## Protein composition of enriched eggshells from mature ovarian follicles of Aedes aegypti

Mature primary follicles were dissected from Aedes aegypti females four days after a blood meal. Other ovarian tissue was removed, and the follicles were homogenized and filtered to enrich the extracellular eggshell. The shells were then extracted with guanidine hydrochloride. The females had been injected with double-stranded RNA against either firefly luciferase as a control or eggshell organizing factor 1 (EOF1), a mosquito-specific protein whose knockdown yields fragile, poorly melanized eggs, so the material includes eggshells from knocked-down females.

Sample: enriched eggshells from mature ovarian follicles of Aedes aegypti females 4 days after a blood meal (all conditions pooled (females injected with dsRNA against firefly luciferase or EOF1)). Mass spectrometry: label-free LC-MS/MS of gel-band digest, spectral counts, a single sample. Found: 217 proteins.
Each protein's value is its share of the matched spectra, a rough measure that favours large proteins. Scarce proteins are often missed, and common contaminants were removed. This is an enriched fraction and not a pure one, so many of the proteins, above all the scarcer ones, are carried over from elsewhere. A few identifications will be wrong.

| rank | gene name | protein id | name | share (ppm) |
| --- | --- | --- | --- | --- |
| 1 | 5573342 | A0A6I8TJC7 | Uncharacterized protein | 86000 |
| 2 | 5564679 | A0A1S4F7G0 | Uncharacterized protein | 45000 |
| 3 | AaeL_AAEL006138 | A0A1S4FCW2 | AAEL006138-PA | 42000 |
| 4 | AaeL_AAEL006126 | Q177I5 | AAEL006126-PA | 41000 |
| 5 | 5568414 | A0A1S4FEX1 | Protein yellow | 40000 |
| 6 | 5567452 | A0A1S4EXE0 | Closca | 31000 |
| 7 | AaeL_AAEL008829 | A0A1S4FKP5 | AAEL008829-PA | 25000 |
| 8 | 5564694 | A0A6I8U8Z2 | Uncharacterized protein | 25000 |
| 9 | 5578065 | A0A1S4FZ87 | Tyrosinase copper-binding domain-containing protein | 24000 |
| 10 | 110678777 | A0A6I8U4P4 | Uncharacterized protein | 20000 |
| 11 | 5574030 | A0A1S4FRI7 | Uncharacterized protein | 20000 |
| 12 | pxt | P82600 | Chorion peroxidase | 18000 |
| 13 | AaeL_AAEL007415 | Q0IF14 | AAEL007415-PA | 17000 |
| 14 | 5575366 | Q16P46 | Tyrosinase copper-binding domain-containing protein | 14000 |
| 15 | AaeL_AAEL003110 | Q17GD7 | AAEL003110-PA | 11000 |
| 16 | 110679627 | A0A6I8U312 | Glucose-methanol-choline oxidoreductase N-terminal domain-containing protein | 10000 |
| 17 | AaeL_AAEL013338 | A0A1S4FYR5 | AAEL013338-PA | 9900 |
| 18 | 5578352 | A0A1S4F4X2 | Uncharacterized protein | 9900 |
| 19 | AaeL_AAEL005325 | Q17AD1 | AAEL005325-PA | 9600 |
| 20 | 5572681 | A0A6I8TK86 | Apolipophorins | 9600 |
| 21 | AaeL_AAEL009599 | A0A1S4FMX8 | AAEL009599-PA | 9000 |
| 22 | VCP | P42660 | Vitellogenic carboxypeptidase | 7900 |
| 23 | AaeL_AAEL006398 | Q176E3 | AAEL006398-PA | 7900 |
| 24 | 5567009 | A0A1S4FBS2 | Alpha-mannosidase | 7600 |
| 25 | 5575043 | A0A6I8TRR8 | Uncharacterized protein | 7100 |
| 26 | 110675228 | A0A6I8U7W3 | Uncharacterized protein | 7100 |
| 27 | AaeL_AAEL000796 | Q17N11 | AAEL000796-PA | 6500 |
| 28 | ACT-1 | P49128 | Actin-1 | 6500 |
| 29 | 5565525 | A0A903UIC5 | Uncharacterized protein | 6500 |
| 30 | AaeL_AAEL016971 | J9HJ91 | limulus clotting factor C | 6200 |
| 31 | PPO1 | Q16IY9 | AAEL013498-PA | 6200 |
| 32 | AaeL_AAEL006396 | Q176E4 | AAEL006396-PA | 6200 |
| 33 | AaeL_AAEL008797 | A0A1S4FKT8 | AAEL008797-PA | 5600 |
| 34 | 5574404 | Q16QZ7 | 14-3-3 protein epsilon | 5600 |
| 35 | AaeL_AAEL007096 | A0A1S4FFM5 | AAEL007096-PA | 5400 |
| 36 | CAT-B4 | Q1EGE9 | Putative vitellogenic cathepsin B | 5400 |
| 37 | 5566114 | A0A6I8TLM8 | carboxylesterase | 5400 |
| 38 | AaeL_AAEL015289 | Q16EB2 | AAEL015289-PA | 5100 |
| 39 | 110678734 | Q1HQZ5 | Heat shock 70 kDa protein cognate 4 | 5100 |
| 40 | 5578511 | A0A6I8U4F2 | Uncharacterized protein | 4800 |
| 41 | AaeL_AAEL004172 | Q0IFT7 | Tubulin alpha chain | 4500 |
| 42 | AaeL_AAEL011758 | A0A1S4FU93 | Peptidyl-prolyl cis-trans isomerase | 4500 |
| 43 | AaeL_AAEL017096 | J9HRZ0 | Elongation factor 1-alpha | 4500 |
| 44 | AaeL_AAEL004434 | A0A1S4F7W7 | transketolase | 4200 |
| 45 | VCB | Q9Y1J6 | Vitellogenic cathepsin-B like protease | 4200 |
| 46 | AaeL_AAEL002023 | Q17JL4 | AAEL002023-PA | 4000 |
| 47 | Ef-2 | Q9BME7 | Elongation factor 2 | 4000 |
| 48 | 5578064 | A0A1S4FZE7 | Tyrosinase copper-binding domain-containing protein | 4000 |
| 49 | AaeL_AAEL003315 | Q17FS2 | AAEL003315-PA | 3700 |
| 50 | AaeL_AAEL000344 | A0A1S4EVK5 | AAEL000344-PA | 3400 |
| 51 | 5575173 | A0A1S4EVN5 | Uncharacterized protein | 3400 |
| 52 | AaeL_AAEL007339 | A0A1S4FG59 | AAEL007339-PA | 3400 |
| 53 | AaeL_AAEL003393 | Q17FL3 | ATP synthase subunit beta | 3400 |
| 54 | VhaA | O16109 | V-type proton ATPase catalytic subunit A | 3400 |
| 55 | AaeL_AAEL012175 | Q16MX1 | ATP synthase subunit alpha | 3400 |
| 56 | AaeL_AAEL017467 | J9HHK3 | AAEL017467-PA | 3400 |
| 57 | AaeL_AAEL000318 | Q17PF6 | AAEL000318-PA | 3100 |
| 58 | 5575238 | A0A1S4FUH2 | Heat shock protein 83 | 3100 |
| 59 | 5566896 | A0A1S4EX07 | Uncharacterized protein | 2800 |
| 60 | AaeL_AAEL007599 | Q171L9 | AAEL007599-PA | 2800 |
| 61 | 5567205 | A0A1S4EX56 | Carboxylic ester hydrolase | 2800 |
| 62 | 5564683 | A0A1S4F7F6 | Uncharacterized protein | 2800 |
| 63 | 5574074 | A0A903VHN6 | Venom dipeptidyl peptidase 4 | 2800 |
| 64 | AaeL_AAEL012054 | Q16N96 | Sulfhydryl oxidase | 2500 |
| 65 | 5563959 | A0A1S4F6R2 | Glucose-methanol-choline oxidoreductase N-terminal domain-containing protein | 2500 |
| 66 | A0A1S4FCK2 | A0A1S4FCK2 | Gelsolin-like domain-containing protein | 2500 |
| 67 | AaeL_AAEL013719 | Q16ID0 | AAEL013719-PA | 2500 |
| 68 | 5567695 | A0A6I8TDP3 | Superoxide dismutase | 2500 |
| 69 | 5571293 | A0A1S4EZ75 | Glycerol-3-phosphate dehydrogenase | 2500 |
| 70 | AaeL_AAEL006820 | A0A1S4FEN4 | AAEL006820-PA | 2500 |
| 71 | AaeL_AAEL006322 | Q176N7 | AAEL006322-PA | 2500 |
| 72 | AaeL_AAEL014431 | Q16GC1 | AAEL014431-PA | 2500 |
| 73 | 5574004 | A0A903UNF4 | Yellow-g2 | 2500 |
| 74 | AaeL_AAEL001401 | A0A1S4EYN3 | AAEL001401-PA | 2300 |
| 75 | 5573788 | A0A6I8U0K7 | Uncharacterized protein | 2300 |
| 76 | A0A1S4F0I0 | A0A1S4F0I0 | Bacteria-responsive protein 1 | 2300 |
| 77 | AaeL_AAEL001174 | Q17LZ5 | AAEL001174-PA | 2300 |
| 78 | 5572559 | A0A6I8TIM5 | Uncharacterized protein | 2300 |
| 79 | 5570921 | A0A1S4EYW9 | Uncharacterized protein | 2300 |
| 80 | AaeL_AAEL014876 | Q16F71 | AAEL014876-PA | 2000 |
| 81 | AaeL_AAEL017349 | J9E9U8 | AAEL017349-PA | 2000 |
| 82 | AaeL_AAEL014430 | Q16GC2 | AAEL014430-PA | 2000 |
| 83 | AaeL_AAEL003404 | A0A1S4F4Q7 | AAEL003404-PB | 2000 |
| 84 | AaeL_AAEL013279 | Q16JN0 | Peptidyl-prolyl cis-trans isomerase | 2000 |
| 85 | AaeL_AAEL008280 | Q16Z89 | AAEL008280-PA | 2000 |
| 86 | 110676568 | A0A6I8U1W5 | Uncharacterized protein | 2000 |
| 87 | 40sRpS4 | Q5QC96 | 40S ribosomal protein S4 | 2000 |
| 88 | AaeL_AAEL005766 | A0A1S4FBJ6 | Fructose-bisphosphate aldolase | 2000 |
| 89 | AaeL_AAEL006393 | Q176E6 | AAEL006393-PA | 2000 |
| 90 | AaeL_AAEL014222 | Q16GY3 | AAEL014222-PA | 2000 |
| 91 | 110674428 | A0A6I8U5D3 | Uncharacterized protein | 2000 |
| 92 | 5567903 | A0A6I8T8V3 | Uncharacterized protein | 1700 |
| 93 | AaeL_AAEL000821 | Q17N18 | AAEL000821-PA | 1700 |
| 94 | 5566897 | A0A1S4EX10 | Uncharacterized protein | 1700 |
| 95 | AaeL_AAEL000507 | Q17P51 | AAEL000507-PA | 1700 |
| 96 | 110681114 | A0A903VMS3 | Fatty acid-binding protein, muscle | 1700 |
| 97 | 5570014 | Q17PZ8 | Ubiquitin-conjugating enzyme E2-18 kDa | 1700 |
| 98 | AaeL_AAEL010821 | Q0IED3 | 60S acidic ribosomal protein P0 | 1700 |
| 99 | AaeL_AAEL013359 | A6KW71 | Eukaryotic initiation factor 4A | 1700 |
| 100 | AaeL_AAEL002160 | A0A1S4F0Y6 | Obg-like ATPase 1 | 1700 |
| 101 | 5570483 | A0A1S4EYM9 | Uncharacterized protein | 1700 |
| 102 | 5578439 | A0A1S4EW32 | Uncharacterized protein | 1700 |
| 103 | AaeL_AAEL001432 | Q17L92 | Protein disulfide-isomerase | 1700 |
| 104 | AaeL_AAEL010146 | Q16TS7 | Trifunctional enzyme subunit alpha, mitochondrial | 1700 |
| 105 | AaeL_AAEL008103 | Q0IER4 | 40S ribosomal protein S8 | 1700 |
| 106 | AaeL_AAEL009994 | Q16U76 | AAEL009994-PA | 1400 |
| 107 | 5567023 | A0A1S4FBL6 | Rhodanese domain-containing protein | 1400 |
| 108 | AaeL_AAEL002400 | Q17IC5 | AAEL002400-PA | 1400 |
| 109 | AaeL_AAEL003538 | Q0IG37 | AAEL003538-PA | 1400 |
| 110 | Tctp | Q1HR79 | Translationally-controlled tumor protein homolog | 1400 |
| 111 | 5564976 | A0A6I8TAN2 | Glyoxylate reductase/hydroxypyruvate reductase | 1400 |
| 112 | AaeL_AAEL012585 | Q0IEA4 | Large ribosomal subunit protein uL30 | 1400 |
| 113 | 5568834 | A0A1S4EY14 | Uncharacterized protein | 1400 |
| 114 | 110676106 | A0A6I8U432 | Tubulin alpha chain | 1400 |
| 115 | AaeL_AAEL007097 | A0A1S4FFR2 | AAEL007097-PA | 1400 |
| 116 | AaeL_AAEL000703 | A0A1S4EWM7 | Alpha-1,4 glucan phosphorylase | 1400 |
| 117 | AaeL_AAEL008303 | A0A1S4FJ27 | Calponin | 1400 |
| 118 | AaeL_AAEL008799 | A0A1S4FKG3 | AAEL008799-PA | 1400 |
| 119 | AaeL_AAEL009496 | A0A1S4FMG3 | 40S ribosomal protein S7 | 1400 |
| 120 | AaeL_AAEL010097 | A0A1S4FP85 | AAEL010097-PA | 1400 |
| 121 | 5572666 | A0A6I8T5Z0 | Sepiapterin reductase | 1400 |
| 122 | 5571390 | A0A6I8TIH8 | Uncharacterized protein | 1400 |
| 123 | 5573800 | A0A6I8TJ09 | furin | 1400 |
| 124 | AaeL_AAEL001153 | Q17LZ7 | AAEL001153-PA | 1100 |
| 125 | AaeL_AAEL012035 | Q16NB3 | V-type proton ATPase subunit E | 1100 |
| 126 | AaeL_AAEL011808 | Q16P01 | AAEL011808-PA | 1100 |
| 127 | AaeL_AAEL003582 | Q17F17 | Small ribosomal subunit protein uS15 | 1100 |
| 128 | AaeL_AAEL015684 | Q17ER9 | Histone H2B | 1100 |
| 129 | RpL18 | Q1HR62 | Large ribosomal subunit protein eL18 | 1100 |
| 130 | AaeL_AAEL008192 | J9HFW1 | 40S ribosomal protein S3 | 1100 |
| 131 | GSTE4 | Q170D1 | glutathione transferase | 1100 |
| 132 | AaeL_AAEL009097 | Q16WT4 | AAEL009097-PA | 1100 |
| 133 | 5575359 | A0A1S4FU48 | Tyrosinase copper-binding domain-containing protein | 1100 |
| 134 | AaeL_AAEL015288 | Q16EB3 | AAEL015288-PA | 1100 |
| 135 | AaeL_AAEL004516 | A0A1S4F7U2 | AAEL004516-PA | 1100 |
| 136 | 5567939 | A0A6I8TCV0 | Uncharacterized protein | 1100 |
| 137 | Obp45 | Q16S34 | General odorant-binding protein 45 | 1100 |
| 138 | lac1 | Q4ZGM4 | Laccase-like multicopper oxidase 1 | 1100 |
| 139 | AaeL_AAEL010756 | Q0IEG9 | AAEL010756-PA | 1100 |
| 140 | AAEL005901 | Q1HRR3 | Small ribosomal subunit protein eS1 | 1100 |
| 141 | AaeL_AAEL013353 | A6KW70 | Profilin | 1100 |
| 142 | 5564627 | A0A6I8U8I6 | thioredoxin-dependent peroxiredoxin | 1100 |
| 143 | AaeL_AAEL010919 | Q16RK8 | AAEL010919-PA | 1100 |
| 144 | CPB1 | A0A1S4F020 | Carboxypeptidase B1 | 1100 |
| 145 | 5571044 | A0A1S4FKJ6 | Laminin A chain | 1100 |
| 146 | AaeL_AAEL009287 | A0A1S4FM91 | GTP-binding nuclear protein | 1100 |
| 147 | 5571484 | A0A6I8T5M5 | U2A'/phosphoprotein 32 family A C-terminal domain-containing protein | 1100 |
| 148 | 5570819 | A0A6I8THN6 | CD109 antigen | 1100 |
| 149 | 5564133 | A0A903TYS2 | NADP-dependent oxidoreductase domain-containing protein | 1100 |
| 150 | 5564895 | A0A903UY91 | UBC core domain-containing protein | 1100 |
| 151 | AaeL_AAEL010318 | A6KVV6 | Polyadenylate-binding protein | 1100 |
| 152 | AaeL_AAEL009207 | Q16WJ6 | AAEL009207-PA | 1100 |
| 153 | AaeL_AAEL008166 | Q16ZI5 | Malate dehydrogenase, mitochondrial | 1100 |
| 154 | AAEL008083 | Q16ZR8 | Small ribosomal subunit protein uS2 | 1100 |
| 155 | Moe | Q170J7 | Moesin/ezrin/radixin homolog 1 | 1100 |
| 156 | AaeL_AAEL006336 | Q176I0 | AAEL006336-PA | 1100 |
| 157 | 110679647 | A0A6I8U7M9 | Uncharacterized protein | 1100 |
| 158 | 5573673 | A0A6I8TU49 | Enoyl reductase (ER) domain-containing protein | 1100 |
| 159 | 5577094 | A0A6I8TN47 | Rho GDP-dissociation inhibitor 3 | 1100 |
| 160 | AaeL_AAEL001668 | Q17KK5 | Enolase | 1100 |
| 161 | AaeL_AAEL001588 | A0A1S4EZ67 | AAEL001588-PA | 850 |
| 162 | AaeL_AAEL005173 | Q17AU2 | V-type proton ATPase subunit C | 850 |
| 163 | AaeL_AAEL004661 | Q17C82 | beta-N-acetylhexosaminidase | 850 |
| 164 | AaeL_AAEL003734 | Q17EL3 | Aconitate hydratase, mitochondrial | 850 |
| 165 | Q1HR01 | Q1HR01 | Membrane glycoprotein LIG-1 | 850 |
| 166 | 5576744 | Q1HR74 | Ribosomal protein L19 | 850 |
| 167 | 5565441 | Q1HR78 | Protein disulfide-isomerase | 850 |
| 168 | TSF | Q8WQL6 | Transferrin | 850 |
| 169 | AaeL_AAEL000987 | Q17ML8 | Large ribosomal subunit protein uL2 | 850 |
| 170 | 110681172 | A0A903VD50 | Uncharacterized protein | 850 |
| 171 | AaeL_AAEL001872 | Q17K02 | AAEL001872-PA | 850 |
| 172 | 5563904 | Q17E10 | Probable enoyl-CoA hydratase, mitochondrial | 850 |
| 173 | AaeL_AAEL005756 | Q178W8 | AAEL005756-PA | 850 |
| 174 | 110675154 | A0A6I8TZZ5 | Uncharacterized protein | 850 |
| 175 | 110678260 | A0A6I8TVL8 | Histone H2A | 850 |
| 176 | 5579172 | A0A6I8T8L2 | Ubiquitin-like domain-containing protein | 850 |
| 177 | AaeL_AAEL011302 | A0A1S4FST7 | Annexin | 850 |
| 178 | AaeL_AAEL010640 | A0A1S4FQZ2 | Trifunctional purine biosynthetic protein adenosine-3 | 850 |
| 179 | VGA1 | Q16927 | Vitellogenin-A1 | 850 |
| 180 | PPO5 | Q16IZ1 | AAEL013492-PA | 850 |
| 181 | AaeL_AAEL004978 | Q17BF7 | RNA helicase | 850 |
| 182 | 5570891 | A0A6I8TXK8 | Fasciclin | 850 |
| 183 | SRPN2 | Q179E0 | AAEL005673-PA | 850 |
| 184 | AaeL_AAEL006834 | A0A1S4FEP5 | Delta-1-pyrroline-5-carboxylate synthase | 850 |
| 185 | 5580074 | A0A6I8T510 | 5-formyltetrahydrofolate cyclo-ligase | 850 |
| 186 | AaeL_AAEL012904 | A0A1S4FXD4 | Rab GDP dissociation inhibitor | 850 |
| 187 | AaeL_AAEL012827 | A0A1S4FX86 | Heat shock protein 83 | 850 |
| 188 | AaeL_AAEL012217 | A0A1S4FVU4 | Aminopeptidase | 850 |
| 189 | AaeL_AAEL011584 | A0A1S4FTM1 | Heat shock protein 60 | 850 |
| 190 | AaeL_AAEL010145 | A0A1S4FPU8 | AAEL010145-PC | 850 |
| 191 | 5568133 | A0A1S4FDW5 | limulus clotting factor C | 850 |
| 192 | 5574053 | A0A6I8TJS6 | Carbonic anhydrase | 850 |
| 193 | 5564860 | A0A1S4F806 | RNA helicase | 850 |
| 194 | 5575764 | A0A1S4F2N4 | Serpin domain-containing protein | 850 |
| 195 | AaeL_AAEL002542 | A0A1S4F297 | Triosephosphate isomerase | 850 |
| 196 | 110678498 | A0A0P6IX56 | Putative gamma-interferon inducible lysosomal thiol reductase | 850 |
| 197 | 14-3-3zeta | Q1HR36 | 14-3-3 protein zeta | 850 |
| 198 | AaeL_AAEL005198 | Q17AV2 | carboxylesterase | 850 |
| 199 | 5571596 | A0A6I8THM1 | arginine kinase | 850 |
| 200 | A0A6I8TQS2 | A0A6I8TQS2 | Oligopeptide transporter 1 | 850 |
| 201 | AaeL_AAEL005798 | Q178R4 | Vacuolar proton pump subunit B | 850 |
| 202 | AaeL_AAEL012282 | Q16MJ2 | AAEL012282-PC | 850 |
| 203 | AaeL_AAEL005940 | Q178D8 | AAEL005940-PA | 850 |
| 204 | AaeL_AAEL007707 | Q171B2 | Malate dehydrogenase | 850 |
| 205 | AAEL801147 | Q16W47 | Prohibitin | 850 |
| 206 | AaeL_AAEL010644 | Q16SB3 | Ribonucleoside-diphosphate reductase | 850 |
| 207 | AaeL_AAEL010874 | Q16RQ8 | AAEL010874-PA | 850 |
| 208 | AaeL_AAEL011025 | Q16RB4 | V-type proton ATPase subunit | 850 |
| 209 | AaeL_AAEL014719 | Q16FL1 | AAEL014719-PA | 850 |
| 210 | A0A6I8U2H0 | A0A6I8U2H0 | Uncharacterized protein | 850 |
| 211 | 23687404 | J9HYM2 | Glyceraldehyde-3-phosphate dehydrogenase | 850 |
| 212 | AaeL_AAEL017502 | J9HF99 | AAEL017502-PA | 850 |
| 213 | AaeL_AAEL012271 | A6KWA6 | Transcription factor BTF3 | 850 |
| 214 | AaeL_AAEL010168 | A6KVU4 | Small ribosomal subunit protein uS5 | 850 |
| 215 | 5565795 | A0A903VC69 | Serpin domain-containing protein | 850 |
| 216 | 5576553 | A0A903UYQ9 | (S)-3-amino-2-methylpropionate transaminase | 850 |
| 217 | AaeL_AAEL000827 | Q17N06 | AAEL000827-PA | 850 |

Several known eggshell proteins rank high, including Closca, Nasrat (AAEL008829), a yellow-family dopachrome-converting enzyme, tyrosinase-domain proteins, chorion peroxidase and the dopachrome-converting enzyme DCE4 (AAEL007096); these fit the cross-linking and melanization chemistry of the chorion. Tubulin, actin and elongation factors are also detected, as are yolk-associated vitellogenic carboxypeptidase and cathepsins. This shows the enrichment still carries intracellular and oocyte material. Values are each protein's share of all spectral counts, not absolute amounts.